# Equus caballus AACS, Acetoacetyl-CoA synthetase

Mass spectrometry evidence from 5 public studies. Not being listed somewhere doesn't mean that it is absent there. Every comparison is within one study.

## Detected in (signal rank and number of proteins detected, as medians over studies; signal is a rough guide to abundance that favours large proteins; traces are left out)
• myofibroblasts [#1000 of 3200 (1 study)]
• articular cartilage [#1600 of 3000 (1 study)]
• common digital extensor tendon [#2200 of 3800 (1 study)]
• deep digital flexor tendon [#2400 of 3900 (1 study)]
• superficial digital flexor tendon [#2700 of 4600 (1 study)]
• left atrium [#2600 of 3800 (2 studies, 2100 to 3100)]
• right ventricle [#3000 of 4600 (1 study)]
• right atrium [#3200 of 4800 (1 study)]